Title: At1g54790 (GDSL esterase/lipase At1g54790), Arabidopsis thaliana

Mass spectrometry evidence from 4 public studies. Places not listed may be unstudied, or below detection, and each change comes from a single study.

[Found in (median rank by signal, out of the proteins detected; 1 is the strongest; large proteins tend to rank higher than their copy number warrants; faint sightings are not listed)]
• root — no. 4800 of 7800 (2 studies, 4800 to 4900)

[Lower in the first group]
• ciaf1-1 mutant vs wild type Col-0, in leaves of mature rosette of Arabidopsis thaliana: 1.4x (n=2)
• cold acclimation vs non-acclimated, in apoplastic cell wall-associated proteins extracted with CaCl2 from rosettes of Arabidopsis thaliana accession Col-0: 3.1x (n=4)